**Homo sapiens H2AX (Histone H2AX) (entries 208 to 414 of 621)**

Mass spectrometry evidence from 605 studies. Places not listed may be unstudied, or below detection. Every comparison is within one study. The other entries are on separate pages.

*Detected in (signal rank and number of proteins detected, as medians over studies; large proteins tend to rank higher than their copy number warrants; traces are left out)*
perirhinal cortex — #600 of 4900 (1 study)
induced pluripotent stem cells — #540 of 3800 (6 studies, 80 to 2200)
transplanted colon organoids — #610 of 4700 (1 study)
NCI-H1568 cells — #760 of 7200 (1 study)
PC-3 cells — #650 of 5200 (6 studies, 1 to 3200)
A375 cells — #720 of 6100 (5 studies, 4 to 3500)
HFFF-TERT fibroblasts (Homo sapiens with Human betaherpesvirus 5) — #770 of 7000 (2 studies, 160 to 1400)
WI-38 cells — #480 of 2500 (1 study)
Huh7 cells — #820 of 7200 (5 studies, 2 to 3100)
NCI-H1650 cells — #560 of 3300 (1 study)
mesenchymal stem cells — #840 of 7200 (2 studies, 200 to 1500)
CA1 region of hippocampus — #730 of 5300 (1 study)
lymphoblastoid cells — #530 of 2700 (1 study)
bile duct — #700 of 4600 (1 study)
HAP1 cells — #850 of 6700 (6 studies, 2 to 3400)
placenta — #470 of 2000 (2 studies, 13 to 920)
hESC-derived organoids — #890 of 7200 (1 study)
OCI-AML2 cells — #850 of 6100 (1 study)
fibroblasts (Homo sapiens with Murine respirovirus) — #930 of 7300 (1 study)
iPSC-derived cardiac cells — #900 of 6800 (1 study)
C-28/I2 cells — #670 of 3800 (1 study)
OCI cells — #590 of 2900 (1 study)
RPE1 cells — #610 of 3000 (3 studies, 610 to 1200)
NB4 cells — #860 of 6000 (1 study)
placental villi (Homo sapiens with Zika virus) — #630 of 3200 (1 study)
SET-2 cells — #870 of 5900 (1 study)
A2780 cells — #900 of 6300 (2 studies, 1 to 1800)
esophageal epithelium — #570 of 2500 (1 study)
naive pluripotent stem cells — #750 of 4300 (1 study)
placental villi — #660 of 3200 (1 study)
T2 cells — #800 of 4700 (1 study)
A549 cells (Homo sapiens with Simian adenovirus Y25 with Severe acute respiratory syndrome coronavirus 2) — #940 of 6400 (1 study)
hair shaft — #250 of 440 (1 study)
metastatic pancreatic ductal adenocarcinoma tumor — #1000 of 7000 (1 study)
hTERT RPE-1 cells — #1100 of 7800 (2 studies, 4 to 2100)
HK-2 cells — #830 of 4600 (2 studies, 690 to 960)
SW480 cells — #980 of 6500 (5 studies, 21 to 5200)
SNU-423 cells — #1000 of 6600 (1 study)
IMR-90 cells — #1100 of 7500 (1 study)
PLB-985 cells — #950 of 5900 (1 study)
A-498 cells — #1100 of 7400 (1 study)
SNU-C5 cells (Homo sapiens with Escherichia coli) — #1200 of 9100 (1 study)
SK-N-SH cells (Homo sapiens with Severe acute respiratory syndrome coronavirus 2) — #900 of 4600 (1 study)
frontal cortex — #980 of 5300 (2 studies, 140 to 1800)
MDA-MB-435 cells — #610 of 2000 (1 study)
cardiac organoids — #990 of 5100 (2 studies, 3 to 2000)
Burkitt lymphoma tumor — #960 of 4900 (1 study)
astrocytes (Homo sapiens with Human immunodeficiency virus 1 with Severe acute respiratory syndrome coronavirus 2) — #1000 of 5600 (1 study)
SK-MEL-28 cells — #780 of 3100 (1 study)
SD-1 cells — #1100 of 5700 (1 study)
H1792 cells — #760 of 2900 (1 study)
pluripotent stem cell-derived neurons — #910 of 4100 (1 study)
OKF6/TERT1 cells — #940 of 4100 (1 study)
EOL-1 cells — #1100 of 5900 (1 study)
astrocytes (Homo sapiens with Severe acute respiratory syndrome coronavirus 2) — #1100 of 5600 (1 study)
22Rv1 cells — #1000 of 4900 (3 studies, 930 to 2300)
T cells — #1000 of 4700 (2 studies, 2 to 2100)
urothelial cells — #1300 of 7500 (1 study)
internal thoracic artery endothelial cells — #830 of 3000 (1 study)
KG-1 cells — #1200 of 6000 (1 study)
telencephalic organoids — #1200 of 5900 (1 study)
sperm — #700 of 2100 (3 studies, 46 to 1000)
HEL92.1.7 cells — #1200 of 5800 (1 study)
urothelial cells (Homo sapiens with BK polyomavirus) — #1400 of 7500 (1 study)
SNU-C5 cells — #1400 of 8000 (1 study)
mesangial cells — #1300 of 6800 (1 study)
thoracic aorta — #1300 of 6800 (1 study)
colon goblet cells — #1300 of 6800 (1 study)
A549 cells (Homo sapiens with Human adenovirus C serotype 5) — #1200 of 5600 (1 study)
K029A cells — #1300 of 6300 (1 study)
renal proximal tubular epithelial cells (Homo sapiens with BK polyomavirus) — #1400 of 7500 (1 study)
RC-K8 cells — #1400 of 7800 (1 study)
hippocampus — #1100 of 4700 (2 studies, 920 to 1300)
giant cell tumor of bone cells — #1400 of 7000 (1 study)
iPSC-derived neuronal cells — #1400 of 7600 (1 study)
renal proximal tubular epithelial cells — #1400 of 7500 (1 study)
right atrium — #1200 of 5200 (1 study)
induced neurons — #1100 of 4600 (2 studies, 130 to 2200)
OCI-AML5 cells — #1300 of 5900 (1 study)
MD55A3 cells — #1600 of 7700 (1 study)
U1 cells (Homo sapiens with Human immunodeficiency virus 1) — #1400 of 6400 (1 study)
iPSC-derived astrocytes (Homo sapiens with JC polyomavirus) — #1600 of 7600 (1 study)
SU.86.86 cells — #1600 of 7900 (1 study)
LUHMES cells — #1300 of 4700 (2 studies, 26 to 2500)
MM.1S cells — #1400 of 5900 (3 studies, 230 to 1800)
entorhinal cortex — #1300 of 4800 (1 study)
cortical organoids — #1300 of 4900 (3 studies, 850 to 1300)
Huh7 cells (Homo sapiens with MERS coronavirus) — #1600 of 6900 (1 study)
coronary artery endothelial cells — #1100 of 3100 (1 study)
oral squamous cell carcinoma tissue — #780 of 1700 (1 study)
HCT116 cells — #1600 of 6700 (11 studies, middle half 730 to 1800)
ovary — #1200 of 3600 (2 studies, 36 to 2300)
U-937 cells — #1300 of 4400 (5 studies, 26 to 2400)
osteosarcoma cells — #1600 of 7100 (1 study)
SIG-M5 cells — #1500 of 5800 (1 study)
thyroid gland — #1000 of 2700 (2 studies, 7 to 2100)
endothelial cells — #1300 of 4300 (1 study)
Mono-Mac-6 cells — #1600 of 6000 (1 study)
Hep3B2.1-7 cells — #1700 of 6600 (1 study)
synovial membrane — #1700 of 7000 (1 study)
midbrain organoids — #1700 of 6300 (1 study)
iPSC-derived neural cells — #2000 of 8300 (1 study)
GAMG cells — #1800 of 6600 (1 study)
differentiated SH-SY5Y cells — #810 of 1300 (1 study)
ML-2 cells — #1700 of 5800 (1 study)
Ewing sarcoma cells — #1900 of 7300 (1 study)
AC16 cells — #1800 of 6500 (2 studies, 91 to 3500)
MDA-MB-231-LM2 cells — #1700 of 5600 (1 study)
MCF7 and T47D cells — #2000 of 7400 (1 study)
Calu-3 cells (Homo sapiens with Severe acute respiratory syndrome coronavirus 2) — #2000 of 7400 (2 studies, 860 to 3100)
293T cells (Homo sapiens with Severe acute respiratory syndrome coronavirus 2) — #2000 of 7600 (1 study)
peripheral blood mononuclear cells — #1800 of 6100 (2 studies, 1500 to 2100)
COR-L24 cells — #2100 of 8500 (1 study)
HFFF2 cells — #1900 of 6700 (1 study)
mammary xenograft tumor (Homo sapiens with Mus musculus) — #2100 of 8100 (1 study)
AMO-1 cells — #1200 of 2600 (1 study)
tear fluid — #1200 of 2600 (2 studies, 580 to 1800)
osteoblasts — #2000 of 7100 (1 study)
1BR3-hTERT cells — #2100 of 7400 (1 study)
cartilage chondrocytes — #1300 of 3100 (1 study)
U2OS cells — #1900 of 6400 (7 studies, 20 to 4300)
microglia — #2100 of 7200 (1 study)
MOLT-4 cells — #1800 of 5000 (1 study)
pancreatic cancer cell lines — #1500 of 3500 (1 study)
WM-266-4 cells — #1300 of 2500 (1 study)
dermal microvascular endothelial cells — #2100 of 6700 (2 studies, 1900 to 2200)
Kasumi-1 cells — #1800 of 5000 (2 studies, 820 to 2900)
cancer cell lines — #2100 of 6600 (1 study)
prefrontal cortex — #2400 of 8500 (1 study)
OCI-AML3 cells — #2100 of 6000 (1 study)
trophoblast stem cells — #1800 of 4400 (1 study)
pericytes (Homo sapiens with Severe acute respiratory syndrome coronavirus 2) — #2200 of 6500 (1 study)
HL-60 cells — #2000 of 5500 (2 studies, 870 to 3100)
UM-UC-3 cells — #1900 of 5200 (1 study)
prostate — #1400 of 2500 (1 study)
PL-21 cells — #2100 of 5700 (1 study)
bone marrow plasma cells — #1500 of 2800 (1 study)
Calu-3 cells — #2400 of 7400 (1 study)
heart — #1600 of 3200 (2 studies, 120 to 3000)
NLF cells — #1700 of 3600 (1 study)
ovarian clear cell carcinoma cells — #2200 of 6100 (1 study)
astrocytes — #2100 of 5600 (1 study)
Ewing sarcoma xenograft tumors (Homo sapiens with Mus musculus) — #2200 of 5600 (1 study)
293T cells — #2500 of 7600 (1 study)
HFFF2 cells (Homo sapiens with Human betaherpesvirus 5) — #2400 of 6800 (1 study)
MV4-11 cells — #2300 of 6000 (3 studies, 1100 to 6000)
ascending colon — #1400 of 2300 (1 study)
TT cells — #2700 of 8100 (1 study)
pericytes (Homo sapiens with Human immunodeficiency virus 1 with Severe acute respiratory syndrome coronavirus 2) — #2400 of 6500 (1 study)
RH36 cells — #2000 of 4300 (1 study)
BT-474 cells — #2300 of 5600 (3 studies, 760 to 4700)
A549-ACE2 cells — #2300 of 5700 (2 studies, 250 to 4400)
SUM159PT cells — #2500 of 6400 (2 studies, 1800 to 3200)
bronchoalveolar lavage fluid — #1400 of 2000 (1 study)
proximal tubular epithelial cells — #2500 of 6400 (1 study)
KYSE-270 cells — #2900 of 8300 (1 study)
Huh7 cells (Homo sapiens with Severe acute respiratory syndrome coronavirus 2) — #2400 of 5900 (2 studies, 2200 to 2700)
skeletal muscle myotubes — #1800 of 3300 (1 study)
SK-BR-3 cells — #2400 of 5600 (1 study)
lymphoma cell lines — #3100 of 9100 (1 study)
adipocytes — #2000 of 3700 (2 studies, 1800 to 2200)
bone marrow mesenchymal stem cells — #2800 of 7100 (1 study)
pancreatic islets — #2200 of 4700 (1 study)
pericytes — #2700 of 6500 (1 study)
MCF10A cells — #2800 of 7200 (5 studies, 2 to 4900)
MDA-MB-468 cells — #2600 of 6200 (2 studies, 1700 to 3600)
ARPE-19 cells — #2700 of 6600 (2 studies, 18 to 5400)
HSMM-C3 cells — #2200 of 4100 (1 study)
ovarian tumor — #3000 of 7300 (1 study)
AGS cells — #2500 of 5300 (3 studies, 2300 to 3600)
BT-20 cells — #3200 of 8100 (1 study)
HK-2 cells (Homo sapiens with Severe acute respiratory syndrome coronavirus 2) — #2400 of 4300 (1 study)
mammary epithelial and breast cancer cell lines — #2400 of 4300 (1 study)
valve interstitial cells — #3200 of 7600 (1 study)
cancer-associated fibroblasts — #3000 of 6400 (1 study)
peripheral blood leukemia cells — #2900 of 5500 (1 study)
substantia nigra — #2800 of 5200 (1 study)
H9 embryonic stem cells — #2700 of 4600 (1 study)
aortic endothelial cells — #2400 of 3700 (1 study)
kidney — #2500 of 3900 (1 study)
testis — #3100 of 5700 (1 study)
NBL-S cells — #2500 of 3900 (1 study)
kidney tubulointerstitium — #3300 of 6800 (1 study)
EA.hy926 cells — #3600 of 7900 (2 studies, 2700 to 4500)
OVCAR-8 cells — #3300 of 6600 (1 study)
HT-1080 cells — #3900 of 8900 (1 study)
peripheral blood AML blasts — #3200 of 5500 (1 study)
Hs 578T cells — #3300 of 5800 (1 study)
Huh7 cells (Homo sapiens with SARS coronavirus) — #3500 of 6500 (1 study)
HLE-B3 cells — #3000 of 4600 (1 study)
kidney cortex — #3600 of 6200 (1 study)
GSC456 glioblastoma stem cells — #3900 of 7000 (1 study)
kidney tubular epithelial cells — #4400 of 9200 (1 study)
A549-hACE2 cells (Homo sapiens with Severe acute respiratory syndrome coronavirus 2) — #3900 of 6700 (1 study)
A549-hACE2 cells — #3900 of 6700 (1 study)
liver metastasis — #4000 of 7000 (1 study)
RD cells — #4200 of 7700 (2 studies, 1500 to 6900)
NB1 cells — #4400 of 8300 (2 studies, 3900 to 4800)
stem cell-derived cerebral organoids — #3600 of 5600 (1 study)
differentiated neural progenitor cells — #3700 of 5900 (1 study)
naive T cells — #3600 of 5400 (1 study)
lung adenocarcinoma cells — #4300 of 7100 (2 studies, 3000 to 5600)
cultured breast cell line — #4600 of 6900 (1 study)
MEL202 R625G-DEG cells — #5500 of 7900 (1 study)

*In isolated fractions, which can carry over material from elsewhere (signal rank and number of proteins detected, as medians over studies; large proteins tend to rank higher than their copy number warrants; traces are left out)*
SU-DHL-5 cells, chromatin — #2 of 3400 (1 study)
HEK293F cells, nucleus — #4 of 5100 (1 study)
BLaER1 cells, chromatin — #4 of 4800 (1 study)